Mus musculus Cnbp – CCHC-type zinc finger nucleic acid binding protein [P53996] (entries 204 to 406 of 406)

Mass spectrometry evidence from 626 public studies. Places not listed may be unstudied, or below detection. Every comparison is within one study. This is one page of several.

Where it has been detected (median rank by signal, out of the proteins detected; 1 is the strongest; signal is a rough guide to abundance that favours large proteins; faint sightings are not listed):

• liver endothelial cells | no. 1600 of 4100 (1 study)
• hypothalamus | no. 2000 of 6200 (4 studies, 1200 to 3000)
• small intestine epithelium | no. 1700 of 4200 (2 studies, 1500 to 1900)
• spleen T cells | no. 1500 of 3300 (1 study)
• synovial fluid | no. 1100 of 2000 (1 study)
• reprogrammed hepatocytes | no. 1600 of 3800 (1 study)
• peripheral nerve | no. 1400 of 2900 (1 study)
• ear dermis | no. 1200 of 2000 (1 study)
• mesangial cells | no. 1600 of 3500 (1 study)
• hematopoietic progenitor cells | no. 2200 of 6600 (1 study)
• dorsal root ganglion | no. 2400 of 7900 (3 studies, 1600 to 3300)
• pre-B cells | no. 1500 of 3100 (1 study)
• liver-recruited macrophages | no. 1800 of 4600 (1 study)
• TtT/GF cells | no. 1200 of 2000 (1 study)
• hepatoma cells | no. 2500 of 8600 (1 study)
• bone marrow | no. 1400 of 2600 (3 studies, 1300 to 1500)
• bone marrow neutrophils | no. 1800 of 4000 (3 studies, 1300 to 2500)
• dentate gyrus | no. 1700 of 3800 (2 studies, 1600 to 1800)
• primary hepatocytes | no. 2000 of 4900 (2 studies, 420 to 3500)
• hippocampal graft (Homo sapiens with Mus musculus) | no. 2400 of 7600 (1 study)
• rectus femoris muscle | no. 1500 of 2700 (1 study)
• saliva | no. 1500 of 2700 (1 study)
• brain | no. 2100 of 5500 (28 studies, middle half 1600 to 2900)
• intestinal crypts | no. 1800 of 4100 (1 study)
• bone marrow-derived macrophages | no. 2100 of 5100 (11 studies, middle half 1500 to 2400)
• small cell lung cancer cells | no. 2200 of 5700 (1 study)
• late 1-cell embryo | no. 2100 of 5200 (2 studies, 1500 to 2800)
• hippocampus | no. 1900 of 4200 (26 studies, middle half 1300 to 2500)
• sperm | no. 1800 of 3800 (2 studies, 1600 to 2000)
• back skin dermis | no. 1300 of 1900 (1 study)
• glomerulus | no. 1900 of 4200 (3 studies, 1200 to 2700)
• cortico-hippocampal neurons | no. 1900 of 3800 (1 study)
• full-grown oocytes | no. 1700 of 3200 (2 studies, 830 to 2600)
• cortical cultures | no. 2000 of 4200 (1 study)
• cardiac outflow tract | no. 2400 of 6200 (1 study)
• peritoneal exudate cells | no. 2100 of 4700 (1 study)
• late 2-cell embryo | no. 2200 of 5200 (2 studies, 860 to 3600)
• submandibular gland | no. 2000 of 3900 (1 study)
• peritoneal macrophages | no. 2600 of 6800 (1 study)
• fibroblasts | no. 2600 of 6400 (2 studies, 2500 to 2700)
• sciatic nerve | no. 2600 of 6400 (5 studies, 1200 to 4700)
• cortical cultures (Mus musculus with Human alphaherpesvirus 1) | no. 2100 of 4100 (1 study)
• gonadal white adipocytes | no. 3000 of 7600 (1 study)
• cortical neurons (Mus musculus with West Nile virus) | no. 2400 of 4800 (1 study)
• ML-1 cells | no. 2900 of 7000 (1 study)
• lymph node fibroblastic reticular cells | no. 1800 of 2800 (1 study)
• corpus callosum | no. 2500 of 5100 (2 studies, 2100 to 3000)
• nucleus pulposus | no. 2300 of 4300 (1 study)
• podocytes | no. 2600 of 5500 (2 studies, 1500 to 3700)
• mini-oocytes | no. 2800 of 6000 (1 study)
• colon epithelium (Mus musculus with Citrobacter rodentium) | no. 2900 of 6300 (1 study)
• CLU177 cells | no. 2400 of 4100 (1 study)
• aorta | no. 2600 of 4600 (2 studies, 1900 to 3300)
• thalamus | no. 3600 of 8800 (1 study)
• mammary xenograft tumor (Homo sapiens with Mus musculus) | no. 3500 of 8100 (1 study)
• small intestine | no. 3300 of 6900 (1 study)
• cortex | no. 2600 of 4200 (3 studies, 1300 to 4300)
• preosteoclasts | no. 3100 of 5600 (1 study)
• lung neutrophils | no. 2600 of 3800 (1 study)
• gastric epithelial cells | no. 2900 of 4400 (1 study)
• embryo head | no. 3700 of 7400 (1 study)
• cardiomyocytes | no. 3400 of 5800 (2 studies, 3000 to 3800)
• pericytes | no. 3200 of 5000 (1 study)
• neural retina | no. 3600 of 6200 (2 studies, 2900 to 4400)
• prefrontal cortex | no. 3300 of 5100 (3 studies, 2800 to 3500)
• spinal cord macrophages | no. 4300 of 8400 (1 study)
• pluripotent stem cells | no. 4100 of 7000 (1 study)
• kidney tubules | no. 3800 of 6100 (2 studies, 3800 to 3900)
• lung fibroblasts | no. 4300 of 7100 (1 study)
• glomeruli | no. 6500 of 9700 (1 study)

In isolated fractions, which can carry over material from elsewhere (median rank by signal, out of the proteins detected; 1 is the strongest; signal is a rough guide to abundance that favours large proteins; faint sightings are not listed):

• MC38 cells, culture medium | no. 62 of 1800 (1 study)
• MIN6 cells, culture medium | no. 57 of 1100 (1 study)
• cytotoxic T cells, culture medium | no. 83 of 1000 (1 study)
• iKras PDAC cells, RNA-bound proteins (OOPS interface) | no. 180 of 2200 (1 study)
• pancreatic cancer cells, culture medium | no. 230 of 2800 (1 study)
• iKras PDAC cells, OOPS organic phase | no. 230 of 2600 (1 study)
• cancer-associated fibroblasts, culture medium | no. 320 of 3400 (1 study)
• embryonic stem cells, cytosol | no. 330 of 3300 (1 study)
• RAW264.7 cells, extracellular vesicles | no. 180 of 930 (1 study)
• embryonic stem cells, nuclear extract | no. 360 of 3200 (2 studies, 320 to 400)
• embryonic fibroblasts, culture medium | no. 340 of 2300 (2 studies, 160 to 510)
• early differentiated embryonic stem cells, chromatin | no. 460 of 4200 (1 study)
• frontal cortex, synaptosomes | no. 400 of 3000 (1 study)
• hepatocytes, culture medium | no. 270 of 1400 (1 study)
• epiblast stem cells, chromatin | no. 480 of 4000 (1 study)
• C2C12 cells, cytoplasm | no. 650 of 6900 (1 study)
• brain endothelial cells, culture medium | no. 350 of 2000 (1 study)
• GT1-7 cells, light organelle pellet | no. 520 of 3500 (1 study)
• bone marrow-derived macrophages, phagosomes | no. 420 of 2100 (1 study)
• mesothelial cells, membranes | no. 710 of 6000 (1 study)
• B16-F10 cells, protein aggregates | no. 340 of 1400 (1 study)
• embryonic stem cells, chromatin | no. 700 of 5600 (2 studies, 550 to 860)
• mesothelial cells, cytosol | no. 650 of 4200 (1 study)
• GT1-7 cells, mitochondria | no. 600 of 3400 (1 study)
• small intestinal epithelial cells, cytosol | no. 870 of 4900 (1 study)
• bone marrow, membranes | no. 1200 of 8500 (1 study)
• liver, nuclear extract | no. 1000 of 6500 (1 study)
• stem cells, chromatin | no. 890 of 4300 (1 study)
• retina outer nuclear layer, outer nuclear layer | no. 770 of 3200 (1 study)
• hepatic stellate cells, cytosol | no. 800 of 3100 (1 study)
• kidney, nuclear extract | no. 1300 of 7200 (1 study)
• astrocytes, culture medium | no. 900 of 3400 (1 study)
• cerebellum, synaptic membranes | no. 850 of 3000 (1 study)
• small intestinal epithelial cells, membranes | no. 1300 of 6400 (1 study)
• liver, post-nuclear supernatant | no. 990 of 3800 (1 study)
• embryonic stem cells, nucleus | no. 1100 of 4200 (1 study)
• heart left ventricle, soluble fraction | no. 1300 of 5500 (1 study)
• E0771 LM2 cells, plasma membrane | no. 990 of 3300 (1 study)
• MH-S cells, extracellular vesicles | no. 1200 of 4300 (1 study)
• C2C12 cells, nucleus | no. 1400 of 5800 (1 study)
• bone marrow, cytoplasm | no. 1700 of 7300 (1 study)
• lung, nuclear extract | no. 2000 of 7400 (1 study)
• liver, cytoplasm | no. 1900 of 6600 (1 study)

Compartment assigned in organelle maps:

• cytoplasm | liver

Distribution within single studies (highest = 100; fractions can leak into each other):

• thymus 100, spleen 31, lung 21
• microglia 100, BV-2 cells 80, cultured microglia 31
• paw skin 100, dorsal root ganglion 66, dorsal spinal cord 32, sciatic nerve 32
• fractions of neural stem cells: cytosol 100, whole 27, nucleus 6
• fractions of 4T1 cells: 2800 g pellet 100, large extracellular vesicles 88, blebbisomes 62, small extracellular vesicles 55, down to motile vesicles 18

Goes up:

• activated vs naive, in primary B cells from mouse lymph nodes: 1.5× (n=3)
• LPS and IL-4 (24 h) vs naive, in CD19+ B cells sorted from lymph nodes of adult C57BL/6 mice: 1.7× (n=3)
• anti-CD40 (40 h) vs naive, in B cells purified from lymph nodes of adult C57BL/6 mice: 1.9× (n=3)
• anti-CD40 + IL-4 (40 h) vs naive, in B cells purified from lymph nodes of adult C57BL/6 mice: 2× (n=3)
• anti-IgM (40 h) vs naive, in B cells purified from lymph nodes of adult C57BL/6 mice: 2.6× (n=3)
• anti-IgM + anti-CD40 (40 h) vs naive, in B cells purified from lymph nodes of adult C57BL/6 mice: 2.7× (n=3); this study has 2 more such comparisons
• blastocyst vs full-grown oocyte, in blastocysts from C57BL/6J female x PWK/PhJ male mice, cultured in vitro from 8-cell embryos vs full-grown oocytes of C57BL/6J female mice: 1.8× (n=2)
• leukemia with heterozygous mutant IL7R vs control pro/pre-B cells, in sorted CD45-intermediate B220-intermediate IgM-negative pro- and pre-B cell precursors from bone marrow of mice: 1.6× (n=3)
• insulin (10 nM, 6 h) vs untreated, in conditioned serum-free medium of differentiated C2C12 myotubes: 2× (n=5)
• neonatal vs normal-hearing adult, in cochleae of male BALB/c mice vs cochleae of adult male BALB/c mice: 1.7× (n=3)
• DSS colitis day 80 vs healthy, in decellularized extracellular matrix of colon from mice: 1.9× (n=5)
• epiblast-like cells (48 h differentiation) vs naive embryonic stem cells, both wild type, in epiblast-like cells differentiated for 48 h from mouse J1 embryonic stem cells vs naive mouse J1 embryonic stem cells cultured in 2i/LIF: 1.9× (n=3)
• Bud23 knockout (Mck-Cre) vs Cre-negative littermate control, in hearts of 26-day-old Bud23 fl/fl mice: 1.9× (n=3)
• cardiac-specific Cox10 knockout vs wild type, in heart of young mice: 1.4× (n=5)
• Taz knockout vs wild type, both on regular chow, in heart of mice fed regular chow or nicotinamide riboside chow: 2.8× (n=6)
• Kras G12D induction (doxycycline 24 h) vs uninduced, in RNA-crosslinked protein interface fraction (OOPS) of mouse iKras pancreatic ductal adenocarcinoma cells: 1.6× (n=6)
• unilateral ureteral obstruction vs sham operation, in kidney of adult mice: 1.9× (n=5)
• MYC-driven hepatocellular carcinoma (MYC on) vs normal liver (MYC off), in liver of LAP-tTA/tetO-MYC mice: 3.8× (n=9)
• liver-specific Lonp1 knockout vs wild type, in liver of mice: 1.8× (n=3)
• low arginine vs normal arginine medium, both with GCN2iB, in mouse MBEC4 brain microvascular endothelial cells: 1.6× (n=3)
• day 21 vs day 7 of osteogenic differentiation, in matrix vesicles isolated from extracellular matrix of MC3T3-E1 mouse osteoblast cultures: 1.6× (n=3)
• 24 h activation with anti-CD3/CD28 vs resting, young mice, in naive CD4+ T cells purified from spleens of mice: 2× (n=3)
• rd10 retinal degeneration vs wild type, in retinas of young adult C57BL/6J mice raised in the dark until P28 then in cyclic light: 1.7× (n=6)
• spared nerve injury vs sham surgery, 14 days after, in sciatic nerve of 4-week-old male mice: 1.5× (n=6)

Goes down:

• TLR9 ligand added vs none, in wild-type B cells stimulated with anti-IgM and anti-CD40, in splenic CD23+ B cells from mice, purified and stimulated in vitro: 1.3× (n=4)
• midostaurin (100 nM, 24 h) vs untreated, in subcellular fractions of mouse Ba/F3 cells expressing FLT3-ITD in the juxtamembrane domain: 1.8× (n=3)
• 4 weeks vs 1 week of age, in brain of C57BL/6J mice: 1.7× (n=9)
• AICAR (0.5 mM, 6 h) vs untreated, in conditioned serum-free medium of differentiated C2C12 myotubes: 2.8× (n=5)
• sorafenib vs DMSO, in C2C12 mouse myotubes: 3.2× (n=3)
• 24 h starvation vs untreated, in cultured Kras-driven mouse cancer cells (PMXS vector control line): 1.4× (n=3)
• PD184352 (2 uM) vs no inhibitor, both GP33-stimulated for 24 h, in CD8 T cells sorted from lymph nodes of P14 TCR-transgenic mice after in vitro peptide stimulation: 1.8× (n=3)
• epithelial Dhps deletion vs floxed control, both infected with Citrobacter rodentium, in isolated colonic epithelial cells of mice: 3× (n=3)
• wild-type C. rodentium-attached cells (6 dpi) vs uninfected, in EpCAM+ colonic epithelial cells sorted from distal colon of C57BL/6 mice: 1.3× (n=3)
• C. rodentium-attached vs non-attached cells, CRM12 infection at 6 dpi, in EpCAM+ colonic epithelial cells sorted from distal colon of C57BL/6 mice: 1.3× (n=3)
• treated vs untreated, in distal colon of mice: 1.8× (n=8)
• CYLD-deficient vs wild-type, day 3 of reprogramming, in mouse embryonic fibroblasts and early iPSC colonies during reprogramming with Yamanaka factors: 1.7× (n=3)
• CYLD-deficient vs wild-type, day 4 of reprogramming, in mouse embryonic fibroblasts and early iPSC colonies during reprogramming with Yamanaka factors: 1.9× (n=3)
• day 4 neutrophils vs day 0 progenitors, control cells, in neutrophils differentiated from mouse Hoxb8 cells for 4 days vs mouse Hoxb8 cell-derived progenitors, before differentiation: 17× (n=3)
• differentiated enterocyte-like state (Wnt inhibition with IWP-2) vs crypt-like state (Wnt stimulation with CHIR99021), in mini-gut organoids grown from mouse Lgr5+ intestinal stem cells in Matrigel: 2.1× (n=3)
• differentiated (Wnt inhibition, IWP-2) vs crypt-like (Wnt stimulation, CHIR99021), in mini-gut organoids grown in Matrigel from mouse Lgr5+ intestinal stem cells: 2.1× (n=3)
• 4 weeks vs 1 week of age, in kidney of C57BL/6J mice: 1.8× (n=10)
• late 1-cell embryos vs MII oocytes, in late 1-cell embryos of B6D2F1 mice vs metaphase II oocytes of B6D2F1 mice: 4.9× (n=2)
• DEN-induced tumor vs saline-treated liver, in mitochondria isolated from liver of adult C3H/HeJ mice: 1.8× (n=8)
• C26 tumour-bearing cachexia vs PBS control, both vehicle-treated, in liver of adult male CD2F1 mice: 1.7× (n=4)
• osmotic stress (sucrose 450 mosm/L, 24 h) vs control medium, both mock transfected, in mouse embryonic fibroblast (MEF) cells: 2.1× (n=5)
• osmotic stress (sucrose 450 mosm/L, 24 h) vs control medium, both Bpgm knockdown, in mouse embryonic fibroblast (MEF) cells: 2.3× (n=5)
• 24 h 2D culture of primary hepatocytes vs whole liver, in primary hepatocytes isolated from liver of adult male C57BL/6NTac mice and 2D-cultured vs liver of adult male C57BL/6NTac mice: 2.1× (n=8)
• treated vs untreated, in proximal colon of mice: 1.5× (n=8)
• Ube2h conditional knockout (Vav1-Cre) vs wild type, in sorted blood reticulocytes of mice: 1.4× (n=3)
• p300/CBP double knockout (day 5) vs wild type, in tibialis anterior skeletal muscle of adult mice: 1.5× (n=3)
• zygotene vs leptotene spermatocytes, in sorted male germ cells from mouse testis: 2.5× (n=3)
• R6/2 vs non-carrier, both with astrocyte-targeted ZFP, in striatum of mice: quantified only in Astrocyte ZFP wild-type striatum (n=3)

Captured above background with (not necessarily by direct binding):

• UV cross-linked vs non-cross-linked, wild type, in RNA-bound peptides from brain cells of 12-week-old wild-type and R6/2 Huntington's disease model mice: quantified only in WT UV (n=5)
• UV cross-linked vs non-cross-linked, R6/2 model, in RNA-bound peptides from brain cells of 12-week-old wild-type and R6/2 Huntington's disease model mice: quantified only in HD UV (n=5)
• FLAG-Eif4a2 isoform 1 pull-down vs empty FLAG vector, in anti-FLAG pull-downs from Eif4a2-knockout mouse embryonic stem cells: 2.9× (n=3)
• cilia-targeted BioID2 vs BioID2 alone, in Dlg1 knockout cells, in streptavidin pull-downs from mouse IMCD3 cells expressing BioID2 fusion constructs: quantified only in cilia-BioID2 Dlg1 KO (n=6, technical repeats)

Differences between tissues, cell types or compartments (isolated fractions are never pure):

• MoVes vs small EVs, in extracellular vesicles from mouse 4T1 breast cancer cells: 2.7× lower (n=3)
• MoVes vs large EVs, in extracellular vesicles from mouse 4T1 breast cancer cells: 5.8× lower (n=3)
• brain capillary fraction vs whole brain lysate, in Mus musculus: 5.2× lower (n=4)
• isolated brain endothelial cells vs full brain tissue, in Mus musculus: 1.9× higher (n=4)
• cerebellum vs frontal cortex, in Mus musculus: 1.8× higher (n=8)
• dorsal spinal cord vs dorsal root ganglia, in Mus musculus: 1.9× lower (n=6)
• RFP-positive vs reporter-negative cells, in FACS-sorted cells from mouse embryonic stem cell-derived gastruloids: 1.9× lower (n=3)
• hippocampus vs cerebral cortex, in Mus musculus: 1.7× lower (n=16)
• left atrium vs left ventricle, in heart tissue of mice: 1.9× lower (n=3)
• Lgr5-high cells vs Lgr5-low cells, in Mus musculus: 2.7× higher (n=12)
• lung vs liver, ZT7, in Mus musculus nuclear extract: 2.2× lower (n=3)
• nucleus vs whole cell input, in mouse neural stem cells: 4.7× lower (n=4)
• nucleus vs cytosol, in mouse neural stem cells: 17× lower (n=4)
• sorted mast cells vs total peritoneal exudate cells, in Mus musculus: 2.7× higher (n=6)
• outer nuclear layer vs photoreceptor segments, in control mice, in Mus musculus: 4.5× higher (n=6)
• right atrium vs right ventricle, in heart tissue of mice: 1.7× lower (n=3)
• TIS vs parental cell lysate, in Mus musculus T-cell blasts: 3.4× lower (n=3)
• exosomes vs parental cell lysate, in Mus musculus T-cell blasts: 22× lower (n=3)
• TIS vs parental cell lysate, in Mus musculus T-cell blasts: 6.1× lower (n=3)
• exosomes vs parental cell lysate, in Mus musculus T-cell blasts: 5.9× lower (n=3)
• thymus vs spleen, in Mus musculus: 2.8× higher (n=3)

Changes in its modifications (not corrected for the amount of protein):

• S49 phosphorylation (P53996): insulin stimulation vs no insulin, both untreated, in 3T3-L1 adipocytes differentiated in culture from fibroblasts: 5.5× higher (n=4)
• S49 phosphorylation (P53996): insulin (100 nM, 10 min) vs no insulin, in control cells, in mouse 3T3-L1 adipocytes differentiated in culture: 4.5× higher (n=6)
• S49 phosphorylation (P53996): insulin (100 nM, 10 min) vs no insulin, in chronic insulin-treated cells, in mouse 3T3-L1 adipocytes differentiated in culture: 3.4× higher (n=4)
• S49 phosphorylation (P53996): insulin (100 nM, 10 min) vs no insulin, in dexamethasone-treated cells, in mouse 3T3-L1 adipocytes differentiated in culture: 2.7× higher (n=4)
• S49 phosphorylation (P53996): insulin (100 nM, 10 min) vs no insulin, in TNF-treated cells, in mouse 3T3-L1 adipocytes differentiated in culture: 3× higher (n=4); this study has 4 more such comparisons
• S49 phosphorylation (P53996): etoposide (0.5 µM, 4 h) vs untreated, in mouse embryonic stem cells grown in SILAC medium: 1.7× higher (n=2)
• Y121 phosphotyrosine (P53996): Fgfr2 lacking exon 18 vs full-length Fgfr2, in mouse NMuMG mammary epithelial cells stably expressing the indicated construct: 2.3× higher (n=3)